# Macaca mulatta 26S proteasome non-ATPase regulatory subunit 14 (PSMD14)

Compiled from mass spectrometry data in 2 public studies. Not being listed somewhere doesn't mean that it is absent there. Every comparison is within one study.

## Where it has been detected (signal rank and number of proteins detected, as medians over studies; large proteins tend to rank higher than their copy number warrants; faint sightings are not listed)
• adrenal gland: #840 of 7100 (1 study)
• pituitary gland: #940 of 7200 (1 study)
• thymus: #950 of 6800 (1 study)
• stomach: #1000 of 6600 (1 study)
• hippocampus: #1000 of 5800 (1 study)
• ovary: #920 of 4400 (1 study)
• pancreas: #1000 of 5300 (1 study)
• fallopian tube: #1200 of 6400 (1 study)
• supramarginal gyrus: #1200 of 6200 (1 study)
• cecum: #1300 of 6500 (1 study)
• duodenum: #1300 of 5900 (1 study)
• skeletal muscle: #770 of 2000 (1 study)
• seminal plasma: #710 of 1600 (1 study)
• aortic arch: #1200 of 4800 (1 study)
• lung: #1400 of 6200 (1 study)
• skin of back: #1300 of 5300 (1 study)
• liver: #1400 of 4900 (1 study)
• uterus: #1400 of 4800 (1 study)
• kidney: #1500 of 5900 (1 study)
• frontal pole: #1600 of 6000 (1 study)
• spleen: #1700 of 6400 (1 study)
• hypothalamus: #1800 of 6100 (1 study)
• superior temporal gyrus: #1800 of 6000 (1 study)
• ileocecum: #1700 of 5300 (1 study)
• thyroid gland: #1700 of 5000 (1 study)
• carotid artery: #1600 of 4500 (1 study)
• facial skin: #1400 of 3400 (1 study)
• heart: #1500 of 3300 (1 study)
• femoral vein: #1600 of 3300 (1 study)